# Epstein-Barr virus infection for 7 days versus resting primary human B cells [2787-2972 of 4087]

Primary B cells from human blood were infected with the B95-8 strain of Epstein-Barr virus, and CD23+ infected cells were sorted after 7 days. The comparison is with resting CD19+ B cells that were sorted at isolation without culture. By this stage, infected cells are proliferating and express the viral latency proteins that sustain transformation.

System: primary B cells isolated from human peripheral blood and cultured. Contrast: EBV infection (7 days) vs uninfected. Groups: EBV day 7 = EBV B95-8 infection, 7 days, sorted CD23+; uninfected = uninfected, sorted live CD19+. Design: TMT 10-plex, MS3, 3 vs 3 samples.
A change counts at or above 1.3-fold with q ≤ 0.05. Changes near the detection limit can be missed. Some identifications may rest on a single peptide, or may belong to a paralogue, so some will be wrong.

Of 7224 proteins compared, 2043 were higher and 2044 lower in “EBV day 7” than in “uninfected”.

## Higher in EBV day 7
  E3 ubiquitin-protein ligase MIB1 (MIB1) [Q86YT6]: 1.6x
  eIF5-mimic protein 2 (BZW1) [Q7L1Q6]: 1.6x
  U3 small nucleolar RNA-associated protein 18 homolog (UTP18) [Q9Y5J1]: 1.6x
  Ribosomal protein eS27-like (RPS27L) [Q71UM5]: 1.6x
  Ankyrin repeat domain-containing protein 26 (ANKRD26) [Q9UPS8]: 1.6x
  Small ribosomal subunit protein eS19 (RPS19) [P39019]: 1.6x
  TELO2-interacting protein 1 homolog (TTI1) [O43156]: 1.6x
  Large ribosomal subunit protein mL50 (MRPL50) [Q8N5N7]: 1.6x
  Chloride channel CLIC-like protein 1 (CLCC1) [Q96S66]: 1.6x
  Small ribosomal subunit protein mS26 (MRPS26) [Q9BYN8]: 1.6x
  DDB1- and CUL4-associated factor 13 (DCAF13) [Q9NV06]: 1.6x
  Heterogeneous nuclear ribonucleoprotein Q (SYNCRIP) [O60506]: 1.6x
  Immunity-related GTPase family Q protein (IRGQ) [Q8WZA9]: 1.6x
  ADP-ribosylation factor 5 (ARF5) [P84085]: 1.6x
  Solute carrier family 25 member 33 (SLC25A33) [Q9BSK2]: 1.6x
  Anaphase-promoting complex subunit 7 (ANAPC7) [Q9UJX3]: 1.6x
  Obg-like ATPase 1 (OLA1) [Q9NTK5]: 1.6x
  E3 ubiquitin-protein ligase HUWE1 (HUWE1) [Q7Z6Z7]: 1.6x
  Tubulin gamma-1 chain (TUBG1) [P23258]: 1.6x
  Peroxisomal bifunctional enzyme (EHHADH) [Q08426]: 1.6x
  Elongation factor 1-delta (EEF1D) [P29692]: 1.6x
  RelA-associated inhibitor (PPP1R13L) [Q8WUF5]: 1.6x
  Zinc finger protein 318 (ZNF318) [Q5VUA4]: 1.6x
  Nucleoporin NDC1 (NDC1) [Q9BTX1]: 1.6x
  E3 ubiquitin-protein ligase CHFR (CHFR) [Q96EP1]: 1.6x
  Proton-coupled zinc antiporter SLC30A1 (SLC30A1) [Q9Y6M5]: 1.6x
  U3 small nucleolar RNA-associated protein 15 homolog (UTP15) [Q8TED0]: 1.6x
  Histone-lysine N-methyltransferase SETD7 (SETD7) [Q8WTS6]: 1.6x
  COX assembly mitochondrial protein 2 homolog (CMC2) [Q9NRP2]: 1.6x
  Zinc phosphodiesterase ELAC protein 2 (ELAC2) [Q9BQ52]: 1.6x
  Ribosomal RNA processing protein 1 homolog A (RRP1) [P56182]: 1.6x
  Insulin-like growth factor 2 mRNA-binding protein 3 (IGF2BP3) [O00425]: 1.6x
  Phosphomevalonate kinase (PMVK) [Q15126]: 1.6x
  Neuroguidin (NGDN) [Q8NEJ9]: 1.6x
  Endoribonuclease LACTB2 (LACTB2) [Q53H82]: 1.6x
  Calcium/calmodulin-dependent protein kinase type IV (CAMK4) [Q16566]: 1.6x
  Very large A-kinase anchor protein (CRYBG3) [Q68DQ2]: 1.6x
  Conserved oligomeric Golgi complex subunit 6 (COG6) [Q9Y2V7]: 1.6x
  LYR motif-containing protein 2 (LYRM2) [Q9NU23]: 1.6x
  FAS-associated factor 1 (FAF1) [Q9UNN5]: 1.6x
  Proteasome assembly chaperone 4 (PSMG4) [Q5JS54]: 1.6x
  Reticulon-4 (RTN4) [Q9NQC3]: 1.6x
  Diphosphomevalonate decarboxylase (MVD) [P53602]: 1.6x
  Golgi SNAP receptor complex member 2 (GOSR2) [O14653]: 1.6x
  Coiled-coil domain-containing protein 25 (CCDC25) [Q86WR0]: 1.6x
  Large ribosomal subunit protein uL14 (RPL23) [P62829]: 1.6x
  Endoplasmic reticulum chaperone BiP (HSPA5) [P11021]: 1.6x
  Protein KTI12 homolog (KTI12) [Q96EK9]: 1.6x
  HBS1-like protein (HBS1L) [Q9Y450]: 1.6x
  Regulator of microtubule dynamics protein 1 (RMDN1) [Q96DB5]: 1.6x
  Peptidyl-prolyl cis-trans isomerase NIMA-interacting 1 (PIN1) [Q13526]: 1.6x
  Large ribosomal subunit protein uL1 (RPL10A) [P62906]: 1.6x
  Mismatch repair endonuclease PMS2 (PMS2) [P54278]: 1.6x
  Caspase-7 (CASP7) [P55210]: 1.6x
  Eukaryotic translation initiation factor 5A-1 (EIF5A) [P63241]: 1.6x
  Vesicle transport protein GOT1B (GOLT1B) [Q9Y3E0]: 1.6x
  Serine/threonine-protein kinase RIO3 (RIOK3) [O14730]: 1.6x
  Cilia- and flagella-associated protein 97 (CFAP97) [Q9P2B7]: 1.6x
  Cyclic GMP-AMP synthase (CGAS) [Q8N884]: 1.6x
  Methionine synthase (MTR) [Q99707]: 1.6x
  Suppressor of SWI4 1 homolog (PPAN) [Q9NQ55]: 1.6x
  ATP-dependent RNA helicase DDX3X (DDX3X) [O00571]: 1.6x
  E3 ubiquitin-protein ligase RNF213 (RNF213) [Q63HN8]: 1.6x
  Sodium channel and clathrin linker 1 (SCLT1) [Q96NL6]: 1.6x
  HAUS augmin-like complex subunit 2 (HAUS2) [Q9NVX0]: 1.6x
  Large ribosomal subunit protein eL42 (RPL36A) [P83881]: 1.6x
  Cytoplasmic dynein 1 light intermediate chain 2 (DYNC1LI2) [O43237]: 1.6x
  Large ribosomal subunit protein mL63 (MRPL57) [Q9BQC6]: 1.6x
  Mitochondrial mRNA pseudouridine synthase RPUSD3 (RPUSD3) [Q6P087]: 1.6x
  Low density lipoprotein receptor adapter protein 1 (LDLRAP1) [Q5SW96]: 1.6x
  E3 ubiquitin-protein ligase DTX3L (DTX3L) [Q8TDB6]: 1.6x
  NGFI-A-binding protein 2 (NAB2) [Q15742]: 1.6x
  Lysosomal acid glucosylceramidase (GBA1) [P04062]: 1.6x
  Small ribosomal subunit protein eS7 (RPS7) [P62081]: 1.6x
  Receptor-type tyrosine-protein phosphatase epsilon (PTPRE) [P23469]: 1.6x
  NudC domain-containing protein 2 (NUDCD2) [Q8WVJ2]: 1.6x
  Snurportin-1 (SNUPN) [O95149]: 1.6x
  Protein CMSS1 (CMSS1) [Q9BQ75]: 1.6x
  Tetratricopeptide repeat protein 27 (TTC27) [Q6P3X3]: 1.6x
  LIM domain-binding protein 1 (LDB1) [Q86U70]: 1.6x
  Solute carrier family 12 member 2 (SLC12A2) [P55011]: 1.6x
  Small ribosomal subunit protein mS29 (DAP3) [P51398]: 1.6x
  Nucleolar pre-ribosomal-associated protein 1 (URB1) [O60287]: 1.6x
  Small subunit processome component 20 homolog (UTP20) [O75691]: 1.6x
  Cyclin-dependent kinase 7 (CDK7) [P50613]: 1.6x
  Polyadenylate-binding protein 1 (PABPC1) [P11940]: 1.6x
  E3 ubiquitin-protein ligase RNF114 (RNF114) [Q9Y508]: 1.6x
  Branched-chain alpha-ketoacid dehydrogenase kinase (BCKDK) [O14874]: 1.6x
  Long-chain-fatty-acid--CoA ligase 4 (ACSL4) [O60488]: 1.6x
  Syntaxin-11 (STX11) [O75558]: 1.6x
  Polyribonucleotide nucleotidyltransferase 1, mitochondrial (PNPT1) [Q8TCS8]: 1.6x
  TRPM8 channel-associated factor 1 (TCAF1) [Q9Y4C2]: 1.6x
  Kinesin-like protein KIF21A (KIF21A) [Q7Z4S6]: 1.6x

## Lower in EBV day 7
  NF-kappa-B inhibitor beta (NFKBIB) [Q15653]: 1.6x
  Heterogeneous nuclear ribonucleoprotein H3 (HNRNPH3) [P31942]: 1.6x
  HMG box transcription factor BBX (BBX) [Q8WY36]: 1.6x
  E3 UFM1-protein ligase 1 (UFL1) [O94874]: 1.6x
  Dr1-associated corepressor (DRAP1) [Q14919]: 1.6x
  Microtubule-associated serine/threonine-protein kinase 3 (MAST3) [O60307]: 1.6x
  Histone deacetylase 7 (HDAC7) [Q8WUI4]: 1.6x
  Tryptophan--tRNA ligase, mitochondrial (WARS2) [Q9UGM6]: 1.6x
  Acidic fibroblast growth factor intracellular-binding protein (FIBP) [O43427]: 1.6x
  Probable ATP-dependent RNA helicase DHX40 (DHX40) [Q8IX18]: 1.6x
  Methylmalonyl-CoA mutase, mitochondrial (MMUT) [P22033]: 1.6x
  Glutaryl-CoA dehydrogenase, mitochondrial (GCDH) [Q92947]: 1.6x
  Sec1 family domain-containing protein 2 (SCFD2) [Q8WU76]: 1.6x
  ADP-ribosylhydrolase ARH3 (ADPRS) [Q9NX46]: 1.6x
  17S U2 SnRNP complex component HTATSF1 (HTATSF1) [O43719]: 1.6x
  Leukocyte surface antigen CD53 (CD53) [P19397]: 1.6x
  Epsin-2 (EPN2) [O95208]: 1.6x
  Zinc finger protein with KRAB and SCAN domains 8 (ZKSCAN8) [Q15776]: 1.6x
  GATA zinc finger domain-containing protein 1 (GATAD1) [Q8WUU5]: 1.6x
  Aftiphilin (AFTPH) [Q6ULP2]: 1.6x
  DNA polymerase subunit gamma-2 (POLG2) [Q9UHN1]: 1.6x
  Striatin-4 (STRN4) [Q9NRL3]: 1.6x
  Annexin A2 (ANXA2) [P07355]: 1.6x
  Vesicle-fusing ATPase (NSF) [P46459]: 1.6x
  WASH complex subunit 5 (WASHC5) [Q12768]: 1.6x
  rRNA-processing protein UTP23 homolog (UTP23) [Q9BRU9]: 1.6x
  Vacuolar protein sorting-associated protein 26C (VPS26C) [O14972]: 1.6x
  Rho guanine nucleotide exchange factor 2 (ARHGEF2) [Q92974]: 1.6x
  Calponin-2 (CNN2) [Q99439]: 1.6x
  Rab5 GDP/GTP exchange factor (RABGEF1) [Q9UJ41]: 1.6x
  Plasma membrane calcium-transporting ATPase 1 (ATP2B1) [P20020]: 1.6x
  Myb/SANT-like DNA-binding domain-containing protein 2 (MSANTD2) [Q6P1R3]: 1.6x
  Protein RCC2 (RCC2) [Q9P258]: 1.6x
  Ras GTPase-activating-like protein IQGAP1 (IQGAP1) [P46940]: 1.6x
  Mitochondrial fission regulator 1-like (MTFR1L) [Q9H019]: 1.6x
  Ras-related protein Rap-2b (RAP2B) [P61225]: 1.6x
  Mitotic deacetylase-associated SANT domain protein (MIDEAS) [Q6PJG2]: 1.6x
  Syntaxin-4 (STX4) [Q12846]: 1.6x
  Phosphatidylinositol 3-kinase catalytic subunit type 3 (PIK3C3) [Q8NEB9]: 1.6x
  Serine/threonine-protein kinase D2 (PRKD2) [Q9BZL6]: 1.6x
  Vasculin (GPBP1) [Q86WP2]: 1.6x
  WASH complex subunit 4 (WASHC4) [Q2M389]: 1.6x
  Ubiquitin carboxyl-terminal hydrolase 47 (USP47) [Q96K76]: 1.6x
  Transmembrane protein 192 (TMEM192) [Q8IY95]: 1.6x
  Transcription elongation factor A protein 1 (TCEA1) [P23193]: 1.6x
  2-methoxy-6-polyprenyl-1,4-benzoquinol methylase, mitochondrial (COQ5) [Q5HYK3]: 1.6x
  TBC1 domain family member 5 (TBC1D5) [Q92609]: 1.6x
  Disco-interacting protein 2 homolog A (DIP2A) [Q14689]: 1.6x
  ATPase WRNIP1 (WRNIP1) [Q96S55]: 1.6x
  Death domain-associated protein 6 (DAXX) [Q9UER7]: 1.6x
  Histone-lysine N-methyltransferase 2B (KMT2B) [Q9UMN6]: 1.6x
  Tyrosine-protein phosphatase non-receptor type 6 (PTPN6) [P29350]: 1.6x
  Myosin-14 (MYH14) [Q7Z406]: 1.6x
  NAD(+) hydrolase SARM1 (SARM1) [Q6SZW1]: 1.6x
  1-acyl-sn-glycerol-3-phosphate acyltransferase alpha (AGPAT1) [Q99943]: 1.6x
  Astrocytic phosphoprotein PEA-15 (PEA15) [Q15121]: 1.6x
  Double-strand-break repair protein rad21 homolog (RAD21) [O60216]: 1.6x
  Probable ATP-dependent RNA helicase DDX6 (DDX6) [P26196]: 1.6x
  Ribosomal protein S6 kinase alpha-1 (RPS6KA1) [Q15418]: 1.6x
  Polyhomeotic-like protein 2 (PHC2) [Q8IXK0]: 1.6x
  Guanine nucleotide-binding protein G(i) subunit alpha-3 (GNAI3) [P08754]: 1.6x
  Mitogen-activated protein kinase kinase kinase 5 (MAP3K5) [Q99683]: 1.6x
  Protein FAN (NSMAF) [Q92636]: 1.6x
  Unconventional myosin-Ig (MYO1G) [B0I1T2]: 1.6x
  H/ACA ribonucleoprotein complex subunit DKC1 (DKC1) [O60832]: 1.6x
  Peptidyl-prolyl cis-trans isomerase G (PPIG) [Q13427]: 1.5x
  Guanine nucleotide-binding protein subunit alpha-12 (GNA12) [Q03113]: 1.5x
  Mitogen-activated protein kinase kinase kinase 2 (MAP3K2) [Q9Y2U5]: 1.5x
  Rootletin (CROCC) [Q5TZA2]: 1.5x
  Exocyst complex component 8 (EXOC8) [Q8IYI6]: 1.5x
  Metal transporter CNNM3 (CNNM3) [Q8NE01]: 1.5x
  Selenoprotein F (SELENOF) [O60613]: 1.5x
  Serine/threonine-protein kinase 24 (STK24) [Q9Y6E0]: 1.5x
  Tumor necrosis factor receptor type 1-associated DEATH domain protein (TRADD) [Q15628]: 1.5x
  Vacuolar protein sorting-associated protein 33A (VPS33A) [Q96AX1]: 1.5x
  NADH dehydrogenase [ubiquinone] iron-sulfur protein 7, mitochondrial (NDUFS7) [O75251]: 1.5x
  Mitochondrial transcription rescue factor 1 (MTRES1) [Q9P0P8]: 1.5x
  PHD finger protein 23 (PHF23) [Q9BUL5]: 1.5x
  Trifunctional enzyme subunit beta, mitochondrial (HADHB) [P55084]: 1.5x
  Dihydrolipoyllysine-residue acetyltransferase component of pyruvate dehydrogenase complex, mitochondrial (DLAT) [P10515]: 1.5x
  Anion exchange protein 2 (SLC4A2) [P04920]: 1.5x
  ADP-ribosylation factor-like protein 6-interacting protein 4 (ARL6IP4) [Q66PJ3]: 1.5x
  Dual specificity mitogen-activated protein kinase kinase 4 (MAP2K4) [P45985]: 1.5x
  Armadillo repeat-containing protein 1 (ARMC1) [Q9NVT9]: 1.5x
  Sulfhydryl oxidase 2 (QSOX2) [Q6ZRP7]: 1.5x
  Tricarboxylate transport protein, mitochondrial (SLC25A1) [P53007]: 1.5x
  Programmed cell death 6-interacting protein (PDCD6IP) [Q8WUM4]: 1.5x
  Nipped-B-like protein (NIPBL) [Q6KC79]: 1.5x
  E3 ubiquitin-protein ligase RNF170 (RNF170) [Q96K19]: 1.5x
  BRD4-interacting chromatin-remodeling complex-associated protein (BICRA) [Q9NZM4]: 1.5x
  Transcription initiation factor TFIID subunit 11 (TAF11) [Q15544]: 1.5x
  RING finger protein unkempt homolog (UNK) [Q9C0B0]: 1.5x
  Large ribosomal subunit protein eL37 (RPL37) [P61927]: 1.5x